## Drosophila melanogaster Npc2c, Niemann-Pick type C-2c [Q9VH31]

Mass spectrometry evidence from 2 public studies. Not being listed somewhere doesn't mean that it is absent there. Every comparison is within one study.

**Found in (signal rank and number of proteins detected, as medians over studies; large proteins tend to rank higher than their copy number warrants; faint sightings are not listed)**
  prepupa	no. 4200 of 6900 (1 study)

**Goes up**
  heterozygous atg2 mutation vs mtDNA mutator alone [whole third instar Drosophila melanogaster larvae]: 4-fold (n=4)
  heterozygous dilp1 mutation vs mtDNA mutator alone [whole third instar Drosophila melanogaster larvae]: 3.4-fold (n=4)